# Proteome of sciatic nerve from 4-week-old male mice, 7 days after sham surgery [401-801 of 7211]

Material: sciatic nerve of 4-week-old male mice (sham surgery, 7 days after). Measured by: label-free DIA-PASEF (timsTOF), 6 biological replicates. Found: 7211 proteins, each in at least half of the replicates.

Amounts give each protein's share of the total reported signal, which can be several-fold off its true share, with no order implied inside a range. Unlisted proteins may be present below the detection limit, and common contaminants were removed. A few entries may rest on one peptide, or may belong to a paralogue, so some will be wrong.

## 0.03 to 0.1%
- Acat2 – Acetyl-CoA acetyltransferase, cytosolic [Q8CAY6]
- Acot7 – Cytosolic acyl coenzyme A thioester hydrolase [Q91V12]
- Actr1a/Actr1b – Alpha-centractin [P61164]
- Actr3 – Actin-related protein 3 [Q99JY9]
- Add1 – Alpha-adducin [Q9QYC0]
- Ak3 – GTP:AMP phosphotransferase AK3, mitochondrial [Q9WTP7]
- Akap12 – A-kinase anchor protein 12 [Q9WTQ5]
- Anxa4 – Annexin A4 [P97429]
- Ap2s1 – AP-2 complex subunit sigma [P62743]
- Arf5 – ADP-ribosylation factor 5 [P84084]
- Arpc2 – Actin-related protein 2/3 complex subunit 2 [Q9CVB6]
- Arpc4 – Actin-related protein 2/3 complex subunit 4 [P59999]
- Arpc5 – Actin-related protein 2/3 complex subunit 5 [Q9CPW4]
- Atp1b3 – Sodium/potassium-transporting ATPase subunit beta-3 [P97370]
- Atp5f1c – ATP synthase F(1) complex subunit gamma, mitochondrial [Q91VR2]
- Atp5f1e – ATP synthase F(1) complex subunit epsilon, mitochondrial [P56382]
- Atp5pd – ATP synthase peripheral stalk subunit d, mitochondrial [Q9DCX2]
- Atp5po – ATP synthase peripheral stalk subunit OSCP, mitochondrial [Q9DB20]
- Atp6v1a – V-type proton ATPase catalytic subunit A [P50516]
- Atxn10 – Ataxin-10 [P28658]
- B2m – Beta-2-microglobulin [P01887]
- Bcap31 – B-cell receptor-associated protein 31 [Q61335]
- Blmh – Bleomycin hydrolase [Q8R016]
- Cab39/Cab39l – Calcium-binding protein 39 [Q06138]
- Calu – Calumenin [O35887]
- Capn2 – Calpain-2 catalytic subunit [O08529]
- Capns1/Capns2 – Calpain small subunit 1 [O88456]
- Capza1/Capza2 – F-actin-capping protein subunit alpha-1 [P47753]
- Cat – Catalase [P24270]
- Cavin2 – Caveolae-associated protein 2 [Q63918]
- Cct4 – T-complex protein 1 subunit delta [P80315]
- Cct5 – T-complex protein 1 subunit epsilon [P80316]
- Cd34 – Hematopoietic progenitor cell antigen CD34 [Q64314]
- Cd81 – CD81 antigen [P35762]
- Cfd – Complement factor D [P03953]
- Ckap4 – Cytoskeleton-associated protein 4 [Q8BMK4]
- Cldn19 – Claudin-19 [Q9ET38]
- Cmpk1 – UMP-CMP kinase [Q9DBP5]
- Cntf – Ciliary neurotrophic factor [P51642]
- Col18a1 – Collagen alpha-1(XVIII) chain [P39061]
- Col4a1 – Collagen alpha-1(IV) chain [P02463]
- Col5a2 – Collagen alpha-2(V) chain [Q3U962]
- Copb2 – Coatomer subunit beta' [O55029]
- Coro1a – Coronin-1A [O89053]
- Cp – Ceruloplasmin [Q61147]
- Cpne2/Cpne3/Cpne4/… – Copine-2 [P59108]
- Ctsb – Cathepsin B [P10605]
- Ctss – Cathepsin S [O70370]
- Cyb5b – Cytochrome b5 type B [Q9CQX2]
- Ddah2 – Putative hydrolase DDAH2 [Q99LD8]
- Dlat – Dihydrolipoyllysine-residue acetyltransferase component of pyruvate dehydrogenase complex, mitochondrial [Q8BMF4]
- Dld – Dihydrolipoyl dehydrogenase, mitochondrial [O08749]
- Drp2 – Dystrophin-related protein 2 [Q05AA6]
- Dstn – Destrin [Q9R0P5]
- Dync1h1 – Cytoplasmic dynein 1 heavy chain 1 [Q9JHU4]
- Eef1b – Elongation factor 1-beta [O70251]
- Eif5a/Eif5a2 – Eukaryotic translation initiation factor 5A-1 [P63242]
- Eno2 – Gamma-enolase [P17183]
- Epb41/Epb41l3 – Protein 4.1 [P48193]
- Etfa – Electron transfer flavoprotein subunit alpha, mitochondrial [Q99LC5]
- Etfb – Electron transfer flavoprotein subunit beta [Q9DCW4]
- F13a1 – Coagulation factor XIII A chain [Q8BH61]
- Fbln5 – Fibulin-5 [Q9WVH9]
- Fh – Fumarate hydratase, mitochondrial [P97807]
- Fkbp2 – Peptidyl-prolyl cis-trans isomerase FKBP2 [P45878]
- Fus – RNA-binding protein FUS [P56959]
- Gc – Vitamin D-binding protein [P21614]
- Gdi2 – Rab GDP dissociation inhibitor beta [Q61598]
- Glul – Glutamine synthetase [P15105]
- Gnai3 – Guanine nucleotide-binding protein G(i) subunit alpha-3 [Q9DC51]
- Gnaq – Guanine nucleotide-binding protein G(q) subunit alpha [P21279]
- Gosr2 – Golgi SNAP receptor complex member 2 [O35166]
- Got1 – Aspartate aminotransferase, cytoplasmic [P05201]
- Gpx1 – Glutathione peroxidase 1 [P11352]
- Hadh – Hydroxyacyl-coenzyme A dehydrogenase, mitochondrial [Q61425]
- Hadha – Trifunctional enzyme subunit alpha, mitochondrial [Q8BMS1]
- Hadhb – Trifunctional enzyme subunit beta, mitochondrial [Q99JY0]
- Hk1/Hkdc1 – Hexokinase-1 [P17710]
- Hmgb2 – High mobility group protein B2 [P30681]
- Hmgcs1 – Hydroxymethylglutaryl-CoA synthase, cytoplasmic [Q8JZK9]
- Hnrnpd – Heterogeneous nuclear ribonucleoprotein D0 [Q60668]
- Hnrnph1/Hnrnph2 – Heterogeneous nuclear ribonucleoprotein H [O35737]
- Hnrnpl – Heterogeneous nuclear ribonucleoprotein L [Q8R081]
- Hnrnpm – Heterogeneous nuclear ribonucleoprotein M [Q9D0E1]
- Hras/Kras/Nras – GTPase HRas [Q61411]
- Idh2 – Isocitrate dehydrogenase [NADP], mitochondrial [P54071]
- Idh3a – Isocitrate dehydrogenase [NAD] subunit alpha, mitochondrial [Q9D6R2]
- Ighg1
- Igkc – Immunoglobulin kappa constant [P01837]
- Immt – MICOS complex subunit Mic60 [Q8CAQ8]
- Irgq – Immunity-related GTPase family Q protein [Q8VIM9]
- Itgb1 – Integrin beta-1 [P09055]
- Itih1 – Inter-alpha-trypsin inhibitor heavy chain H1 [Q61702]
- Jam3 – Junctional adhesion molecule C [Q9D8B7]
- Kpnb1 – Importin subunit beta-1 [P70168]
- Kras/Nras – GTPase KRas [P32883]
- Lamp1 – Lysosome-associated membrane glycoprotein 1 [P11438]
- Lasp1 – LIM and SH3 domain protein 1 [Q61792]
- Lmnb1/Lmnb2 – Lamin-B1 [P14733]
- Lrrc59 – Leucine-rich repeat-containing protein 59 [Q922Q8]
- Mapk1/Mapk3 – Mitogen-activated protein kinase 1 [P63085]
- Mlec – Malectin [Q6ZQI3]
- Mup1/Mup11/Mup17/… – Major urinary protein 1 [P11588]
- Myo1c – Unconventional myosin-Ic [Q9WTI7]
- Ncl – Nucleolin [P09405]
- Ndufa8 – NADH dehydrogenase [ubiquinone] 1 alpha subcomplex subunit 8 [Q9DCJ5]
- Ndufs7 – NADH dehydrogenase [ubiquinone] iron-sulfur protein 7, mitochondrial [Q9DC70]
- Nedd4 – E3 ubiquitin-protein ligase NEDD4 [P46935]
- Ola1 – Obg-like ATPase 1 [Q9CZ30]
- Orm1/Orm2 – Alpha-1-acid glycoprotein 1 [Q60590]
- Ostf1 – Osteoclast-stimulating factor 1 [Q62422]
- Pafah1b1 – Platelet-activating factor acetylhydrolase IB subunit beta [P63005]
- Pcbp1 – Poly(rC)-binding protein 1 [P60335]
- Pcmt1 – Protein-L-isoaspartate(D-aspartate) O-methyltransferase [P23506]
- Pdia4 – Protein disulfide-isomerase A4 [P08003]
- Pfkl/Pfkm/Pfkp – ATP-dependent 6-phosphofructokinase, liver type [P12382]
- Pgm1 – Phosphoglucomutase-1 [Q9D0F9]
- Phb1 – Prohibitin 1 [P67778]
- Phb2 – Prohibitin-2 [O35129]
- Phgdh – D-3-phosphoglycerate dehydrogenase [Q61753]
- Pitpna – Phosphatidylinositol transfer protein alpha isoform [P53810]
- Plekha4 – Pleckstrin homology domain-containing family A member 4 [Q8VC98]
- Plg – Plasminogen [P20918]
- Pllp – Plasmolipin [Q9DCU2]
- Plp2 – Proteolipid protein 2 [Q9R1Q7]
- Ppp2r1a – Serine/threonine-protein phosphatase 2A 65 kDa regulatory subunit A alpha isoform [Q76MZ3]
- Prdx4 – Peroxiredoxin-4 [O08807]
- Prdx5 – Peroxiredoxin-5, mitochondrial [P99029]
- Psma1 – Proteasome subunit alpha type-1 [Q9R1P4]
- Psma7/Psma8 – Proteasome subunit alpha type-7 [Q9Z2U0]
- Psmb4 – Proteasome subunit beta type-4 [P99026]
- Psmb6 – Proteasome subunit beta type-6 [Q60692]
- Psmd1 – 26S proteasome non-ATPase regulatory subunit 1 [Q3TXS7]
- Ptbp1 – Polypyrimidine tract-binding protein 1 [P17225]
- Ptms – Parathymosin [Q9D0J8]
- Rab10 – Ras-related protein Rab-10 [P61027]
- Rab14 – Ras-related protein Rab-14 [Q91V41]
- Rab5a/Rab5b/Rab5c – Ras-related protein Rab-5A [Q9CQD1]
- Rab5c – Ras-related protein Rab-5C [P35278]
- Rala/Ralb – Ras-related protein Ral-A [P63321]
- Rpl10/Rpl10l – Large ribosomal subunit protein uL16 [Q6ZWV3]
- Rpl11 – Large ribosomal subunit protein uL5 [Q9CXW4]
- Rpl12 – Large ribosomal subunit protein uL11 [P35979]
- Rpl13a – Large ribosomal subunit protein uL13 [P19253]
- Rpl17 – Large ribosomal subunit protein uL22 [Q9CPR4]
- Rpl18 – Large ribosomal subunit protein eL18 [P35980]
- Rpl27a – Large ribosomal subunit protein uL15 [P14115]
- Rpl28 – Large ribosomal subunit protein eL28 [P41105]
- Rpl3 – Large ribosomal subunit protein uL3 [P27659]
- Rpl34 – Large ribosomal subunit protein eL34 [Q9D1R9]
- Rpl35a – Large ribosomal subunit protein eL33 [O55142]
- Rpl37a – Large ribosomal subunit protein eL43 [P61514]
- Rpl6 – Large ribosomal subunit protein eL6 [P47911]
- Rpl7a – Large ribosomal subunit protein eL8 [P12970]
- Rpl9 – Large ribosomal subunit protein uL6 [P51410]
- Rpn1 – Dolichyl-diphosphooligosaccharide--protein glycosyltransferase subunit 1 [Q91YQ5]
- Rpn2 – Dolichyl-diphosphooligosaccharide--protein glycosyltransferase subunit 2 [Q9DBG6]
- Rps15a – Small ribosomal subunit protein uS8 [P62245]
- Rps16 – Small ribosomal subunit protein uS9 [P14131]
- Rps19 – Small ribosomal subunit protein eS19 [Q9CZX8]
- Rps28 – Small ribosomal subunit protein eS28 [P62858]
- Rps5 – Small ribosomal subunit protein uS7 [P97461]
- Rps7 – Small ribosomal subunit protein eS7 [P62082]
- Rras/Rras2 – Ras-related protein R-Ras [P10833]
- Rtcb – RNA-splicing ligase RtcB homolog [Q99LF4]
- Rtn3 – Reticulon-3 [Q9ES97]
- S100a4 – Protein S100-A4 [P07091]
- Sar1a/Sar1b – Small COPII coat GTPase SAR1A [P36536]
- Septin8 – Septin-8 [Q8CHH9]
- Septin9 – Septin-9 [Q80UG5]
- Serpinc1 – Antithrombin-III [P32261]
- Serpinf1 – Pigment epithelium-derived factor [P97298]
- Slc2a1 – Solute carrier family 2, facilitated glucose transporter member 1 [P17809]
- Snx1 – Sorting nexin-1 [Q9WV80]
- Snx17 – Sorting nexin-17 [Q8BVL3]
- Snx6 – Sorting nexin-6 [Q6P8X1]
- Sod2 – Superoxide dismutase [Mn], mitochondrial [P09671]
- Sparc – SPARC [P07214]
- Spta1/Sptan1 – Spectrin alpha chain, erythrocytic 1 [P08032]
- Srsf1 – Serine/arginine-rich splicing factor 1 [Q6PDM2]
- Ssr1 – Translocon-associated protein subunit alpha [Q9CY50]
- Stip1 – Stress-induced-phosphoprotein 1 [Q60864]
- Stmn1 – Stathmin [P54227]
- Stxbp1 – Syntaxin-binding protein 1 [O08599]
- Stxbp6 – Syntaxin-binding protein 6 [Q8R3T5]
- Sumo2/Sumo3 – Small ubiquitin-related modifier 2 [P61957]
- Tagln – Transgelin [P37804]
- Tagln2 – Transgelin-2 [Q9WVA4]
- Tecr – Very-long-chain enoyl-CoA reductase [Q9CY27]
- Tgm2 – Protein-glutamine gamma-glutamyltransferase 2 [P21981]
- Tln1 – Talin-1 [P26039]
- Tns1/Tns2/Tns3 – Tensin-1 [E9Q0S6]
- Tpm2 – Tropomyosin beta chain [P58774]
- Tpm3 – Tropomyosin alpha-3 chain [P21107]
- Tpm4 – Tropomyosin alpha-4 chain [Q6IRU2]
- Txndc5 – Thioredoxin domain-containing protein 5 [Q91W90]
- Uba6 – Ubiquitin-like modifier-activating enzyme 6 [Q8C7R4]
- Usp5 – Ubiquitin carboxyl-terminal hydrolase 5 [P56399]
- Vcl – Vinculin [Q64727]
- Ybx1 – Y-box-binding protein 1 [P62960]

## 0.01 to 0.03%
- Aacs – Acetoacetyl-CoA synthetase [Q9D2R0]
- Acaca – Acetyl-CoA carboxylase 1 [Q5SWU9]
- Acadl – Long-chain specific acyl-CoA dehydrogenase, mitochondrial [P51174]
- Acadm – Medium-chain specific acyl-CoA dehydrogenase, mitochondrial [P45952]
- Actr2 – Actin-related protein 2 [P61161]
- Acyp2 – Acylphosphatase-2 [P56375]
- Adam10 – Disintegrin and metalloproteinase domain-containing protein 10 [O35598]
- Add3 – Gamma-adducin [Q9QYB5]
- Adh5 – Alcohol dehydrogenase class-3 [P28474]
- Ahcyl1/Ahcyl2 – S-adenosylhomocysteine hydrolase-like protein 1 [Q80SW1]
- Ak1 – Adenylate kinase isoenzyme 1 [Q9R0Y5]
- Aldh9a1 – 4-trimethylaminobutyraldehyde dehydrogenase [Q9JLJ2]
- Alyref/Alyref2 – THO complex subunit 4 [O08583]
- Anp32a – Acidic leucine-rich nuclear phosphoprotein 32 family member A [O35381]
- Anp32b – Acidic leucine-rich nuclear phosphoprotein 32 family member B [Q9EST5]
- Anpep – Aminopeptidase N [P97449]
- Anxa7 – Annexin A7 [Q07076]
- Ap2a1/Ap2a2 – AP-2 complex subunit alpha-1 [P17426]
- Ap2m1 – AP-2 complex subunit mu [P84091]
- Aqp1 – Aquaporin-1 [Q02013]
- Arcn1 – Coatomer subunit delta [Q5XJY5]
- Art3 – Ecto-ADP-ribosyltransferase 3 [Q8R2G4]
- Atp2a2 – Sarcoplasmic/endoplasmic reticulum calcium ATPase 2 [O55143]
- Atp2b1/Atp2b4 – Plasma membrane calcium-transporting ATPase 1 [G5E829]
- Atp5mf – ATP synthase F(0) complex subunit f, mitochondrial [P56135]
- Atp6v0c – V-type proton ATPase 16 kDa proteolipid subunit c [P63082]
- Atp6v1b1/Atp6v1b2 – V-type proton ATPase subunit B, kidney isoform [Q91YH6]
- Atp6v1b2 – V-type proton ATPase subunit B, brain isoform [P62814]
- Atp6v1e1 – V-type proton ATPase subunit E 1 [P50518]
- Basp1 – Brain acid soluble protein 1 [Q91XV3]
- Blvrb – Flavin reductase (NADPH) [Q923D2]
- Ca2 – Carbonic anhydrase 2 [P00920]
- Cand1 – Cullin-associated NEDD8-dissociated protein 1 [Q6ZQ38]
- Cavin3 – Caveolae-associated protein 3 [Q91VJ2]
- Cct2 – T-complex protein 1 subunit beta [P80314]
- Cct3 – T-complex protein 1 subunit gamma [P80318]
- Cct6a – T-complex protein 1 subunit zeta [P80317]
- Cct8 – T-complex protein 1 subunit theta [P42932]
- Cfh – Complement factor H [P06909]
- Clu – Clusterin [Q06890]
- Cnpy2 – Protein canopy homolog 2 [Q9QXT0]
- Cntnap1 – Contactin-associated protein 1 [O54991]
- Col12a1 – Collagen alpha-1(XII) chain [Q60847]
- Col28a1 – Collagen alpha-1(XXVIII) chain [Q2UY11]
- Col6a5 – Collagen alpha-5(VI) chain [A6H584]
- Copa – Coatomer subunit alpha [Q8CIE6]
- Cox5b – Cytochrome c oxidase subunit 5B, mitochondrial [P19536]
- Crip1 – Cysteine-rich protein 1 [P63254]
- Crip2 – Cysteine-rich protein 2 [Q9DCT8]
- Dars1 – Aspartate--tRNA ligase, cytoplasmic [Q922B2]
- Dbn1 – Drebrin [Q9QXS6]
- Dctn2 – Dynactin subunit 2 [Q99KJ8]
- Ddost – Dolichyl-diphosphooligosaccharide--protein glycosyltransferase 48 kDa subunit [O54734]
- Ddt – D-dopachrome decarboxylase [O35215]
- Dhx9 – ATP-dependent RNA helicase A [O70133]
- Dmd/Drp2 – Dystrophin [P11531]
- Dnm1/Dnm2/Dnm3 – Dynamin-1 [P39053]
- Dpysl5 – Dihydropyrimidinase-related protein 5 [Q9EQF6]
- Ehd4 – EH domain-containing protein 4 [Q9EQP2]
- Eif1a/Eif1ax – Eukaryotic translation initiation factor 1A [Q60872]
- Eif2s1 – Eukaryotic translation initiation factor 2 subunit 1 [Q6ZWX6]
- Eprs1 – Bifunctional glutamate/proline--tRNA ligase [Q8CGC7]
- Esd – S-formylglutathione hydrolase [Q9R0P3]
- Faim – Fas apoptotic inhibitory molecule 1 [Q9WUD8]
- Fbn2 – Fibrillin-2 [Q61555]
- Fdps – Farnesyl pyrophosphate synthase [Q920E5]
- Fmod – Fibromodulin [P50608]
- Ganab – Neutral alpha-glucosidase AB [Q8BHN3]
- Gars1 – Glycine--tRNA ligase [Q9CZD3]
- Gatd3 – Glutamine amidotransferase-like class 1 domain-containing protein 3, mitochondrial [Q9D172]
- Gda – Guanine deaminase [Q9R111]
- Gnas
- Gpx3 – Glutathione peroxidase 3 [P46412]
- Hars1/Hars2 – Histidine--tRNA ligase, cytoplasmic [Q61035]
- Hnrnpab – Heterogeneous nuclear ribonucleoprotein A/B [Q99020]
- Hnrnpc – Heterogeneous nuclear ribonucleoproteins C1/C2 [Q9Z204]
- Hp1bp3 – Heterochromatin protein 1-binding protein 3 [Q3TEA8]
- Hpca/Hpcal1 – Neuron-specific calcium-binding protein hippocalcin [P84075]
- Hprt1 – Hypoxanthine-guanine phosphoribosyltransferase [P00493]
- Hrg – Histidine-rich glycoprotein [Q9ESB3]
- Hsd17b10 – 3-hydroxyacyl-CoA dehydrogenase type-2 [O08756]
- Hsd17b11 – Estradiol 17-beta-dehydrogenase 11 [Q9EQ06]
- Hsd17b12 – Very-long-chain 3-oxoacyl-CoA reductase [O70503]
- Hspa4 – Heat shock 70 kDa protein 4 [Q61316]
- Hspa9 – Stress-70 protein, mitochondrial [P38647]
- Ighg – Ig gamma-2A chain C region, A allele [P01863]
- Ilk – Scaffold protein ILK [O55222]
- Iqgap1 – Ras GTPase-activating-like protein IQGAP1 [Q9JKF1]
- Isg15 – Ubiquitin-like protein ISG15 [Q64339]
- Islr – Immunoglobulin superfamily containing leucine-rich repeat protein [Q6GU68]
- Itih3 – Inter-alpha-trypsin inhibitor heavy chain H3 [Q61704]
- Kif5a/Kif5b/Kif5c – Kinesin heavy chain isoform 5A [P33175]
- Klc1 – Kinesin light chain 1 [O88447]
- Lgmn – Legumain [O89017]
- Lima1 – LIM domain and actin-binding protein 1 [Q9ERG0]
- Maoa – Amine oxidase [flavin-containing] A [Q64133]
- Mtmr1 – Phosphatidylinositol-3-phosphate phosphatase MTMR1 [Q9Z2C4]
- Mtpn – Myotrophin [P62774]
- Myh6/Myh7 – Myosin-6 [Q02566]
- Naca
- Nap1l1 – Nucleosome assembly protein 1-like 1 [P28656]
- Nap1l4 – Nucleosome assembly protein 1-like 4 [Q78ZA7]
- Ndufa13 – NADH dehydrogenase [ubiquinone] 1 alpha subcomplex subunit 13 [Q9ERS2]
- Ndufa4 – Cytochrome c oxidase subunit NDUFA4 [Q62425]
- Ndufb3 – NADH dehydrogenase [ubiquinone] 1 beta subcomplex subunit 3 [Q9CQZ6]
- Ndufs1 – NADH-ubiquinone oxidoreductase 75 kDa subunit, mitochondrial [Q91VD9]
- Nes – Nestin [Q6P5H2]
- Nono/Sfpq – Non-POU domain-containing octamer-binding protein [Q99K48]
- Nsf – Vesicle-fusing ATPase [P46460]
- Nudt3 – Diphosphoinositol polyphosphate phosphohydrolase 1 [Q9JI46]
- Nutf2 – Nuclear transport factor 2 [P61971]
- Ogdh – 2-oxoglutarate dehydrogenase complex component E1 [Q60597]
- Otub1 – Ubiquitin thioesterase OTUB1 [Q7TQI3]
- Oxct1 – Succinyl-CoA:3-ketoacid coenzyme A transferase 1, mitochondrial [Q9D0K2]
- Paics – Bifunctional phosphoribosylaminoimidazole carboxylase/phosphoribosylaminoimidazole succinocarboxamide synthetase [Q9DCL9]
- Parva – Alpha-parvin [Q9EPC1]
- Pdha1 – Pyruvate dehydrogenase E1 component subunit alpha, somatic form, mitochondrial [P35486]
- Pea15 – Astrocytic phosphoprotein PEA-15 [Q62048]
- Pfkm – ATP-dependent 6-phosphofructokinase, muscle type [P47857]
- Pfkp – ATP-dependent 6-phosphofructokinase, platelet type [Q9WUA3]
- Pgam2 – Phosphoglycerate mutase 2 [O70250]
- Pgrmc2 – Membrane-associated progesterone receptor component 2 [Q80UU9]
- Plin3 – Perilipin-3 [Q9DBG5]
- Pnp – Purine nucleoside phosphorylase [P23492]
- Ppa1 – Inorganic pyrophosphatase [Q9D819]
- Ppp1ca/Ppp1cb/Ppp1cc – Serine/threonine-protein phosphatase PP1-alpha catalytic subunit [P62137]
- Ppp2ca/Ppp2cb – Serine/threonine-protein phosphatase 2A catalytic subunit alpha isoform [P63330]
- Prdx3 – Thioredoxin-dependent peroxide reductase, mitochondrial [P20108]
- Prkcb – Protein kinase C beta type [P68404]
- Psma4 – Proteasome subunit alpha type-4 [Q9R1P0]
- Psma5 – Proteasome subunit alpha type-5 [Q9Z2U1]
- Psma6 – Proteasome subunit alpha type-6 [Q9QUM9]
- Psmb1 – Proteasome subunit beta type-1 [O09061]
- Psmb5 – Proteasome subunit beta type-5 [O55234]
- Psmb7 – Proteasome subunit beta type-7 [P70195]
- Psmd2 – 26S proteasome non-ATPase regulatory subunit 2 [Q8VDM4]
- Pura – Transcriptional activator protein Pur-alpha [P42669]
- Pygm – Glycogen phosphorylase, muscle form [Q9WUB3]
- Rab6a/Rab6b – Ras-related protein Rab-6A [P35279]
- Ranbp1 – Ran-specific GTPase-activating protein [P34022]
- Rap1b – Ras-related protein Rap-1b [Q99JI6]
- Rbmx/Rbmxl1 – RNA-binding motif protein, X chromosome [Q9WV02]
- Rcn1 – Reticulocalbin-1 [Q05186]
- Rnh1 – Ribonuclease inhibitor [Q91VI7]
- Rpl21 – Large ribosomal subunit protein eL21 [O09167]
- Rpl24 – Large ribosomal subunit protein eL24 [Q8BP67]
- Rpl29 – Large ribosomal subunit protein eL29 [P47915]
- Rpl30 – Large ribosomal subunit protein eL30 [P62889]
- Rplp1 – Large ribosomal subunit protein P1 [P47955]
- Rps10 – Small ribosomal subunit protein eS10 [P63325]
- Rps21 – Small ribosomal subunit protein eS21 [Q9CQR2]
- Rps24 – Small ribosomal subunit protein eS24 [P62849]
- Rps26 – Small ribosomal subunit protein eS26 [P62855]
- Rps27 – Small ribosomal subunit protein eS27 [Q6ZWU9]
- Rrbp1 – Ribosome-binding protein 1 [Q99PL5]
- Rsu1 – Ras suppressor protein 1 [Q01730]
- Rufy3 – Protein RUFY3 [Q9D394]
- Safb – Scaffold attachment factor B1 [D3YXK2]
- Sars1 – Serine--tRNA ligase, cytoplasmic [P26638]
- Scrn1 – Secernin-1 [Q9CZC8]
- Sdha – Succinate dehydrogenase [ubiquinone] flavoprotein subunit, mitochondrial [Q8K2B3]
- Sec22b – Vesicle-trafficking protein SEC22b [O08547]
- Sec61a1/Sec61a2 – Protein transport protein Sec61 subunit alpha isoform 1 [P61620]
- Sec61b – Protein transport protein Sec61 subunit beta [Q9CQS8]
- Serpinb1a – Leukocyte elastase inhibitor A [Q9D154]
- Serpinf2 – Alpha-2-antiplasmin [Q61247]
- Sfxn3 – Sideroflexin-3 [Q91V61]
- Sgcd – Delta-sarcoglycan [P82347]
- Sh3bgrl – Adapter Sh3bgrl [Q9JJU8]
- Sirt2 – NAD-dependent protein deacetylase sirtuin-2 [Q8VDQ8]
- Slc44a1 – Choline transporter-like protein 1 [Q6X893]
- Slc44a2 – Choline transporter-like protein 2 [Q8BY89]
- Snca/Sncb – Alpha-synuclein [O55042]
- Snrpd2 – Small nuclear ribonucleoprotein Sm D2 [P62317]
- Sptb – Spectrin beta chain, erythrocytic [P15508]
- Srsf2 – Serine/arginine-rich splicing factor 2 [Q62093]
- Srsf4/Srsf5/Srsf6 – Serine/arginine-rich splicing factor 4 [Q8VE97]
- Ssr4 – Translocon-associated protein subunit delta [Q62186]
- Stk38 – Serine/threonine-protein kinase 38 [Q91VJ4]
- Stx1b – Syntaxin-1B [P61264]
- Susd2 – Sushi domain-containing protein 2 [Q9DBX3]
- Syncrip – Heterogeneous nuclear ribonucleoprotein Q [Q7TMK9]
- Synm – Synemin [Q70IV5]
- Tars1 – Threonine--tRNA ligase 1, cytoplasmic [Q9D0R2]
- Tax1bp3 – Tax1-binding protein 3 [Q9DBG9]
- Tcp1 – T-complex protein 1 subunit alpha [P11983]
- Tmed2 – Transmembrane emp24 domain-containing protein 2 [Q9R0Q3]
- Tmed9 – Transmembrane emp24 domain-containing protein 9 [Q99KF1]
- Tmem43 – Transmembrane protein 43 [Q9DBS1]
- Tmpo
- Tmsb10 – Thymosin beta-10 [Q6ZWY8]
- Tmx3 – Protein disulfide-isomerase TMX3 [Q8BXZ1]
- Tufm – Elongation factor Tu, mitochondrial [Q8BFR5]
- Ube2d2/Ube2d2b/Ube2d3 – Ubiquitin-conjugating enzyme E2 D2 [P62838]
- Ube2l3 – Ubiquitin-conjugating enzyme E2 L3 [P68037]
- Ube2v1/Ube2v2 – Ubiquitin-conjugating enzyme E2 variant 1 [Q9CZY3]
- Ugt8 – 2-hydroxyacylsphingosine 1-beta-galactosyltransferase [Q64676]
- Uqcrfs1 – Cytochrome b-c1 complex subunit Rieske, mitochondrial [Q9CR68]
- Vdac3 – Non-selective voltage-gated ion channel VDAC3 [Q60931]
- Vps35 – Vacuolar protein sorting-associated protein 35 [Q9EQH3]
- Vsnl1 – Visinin-like protein 1 [P62761]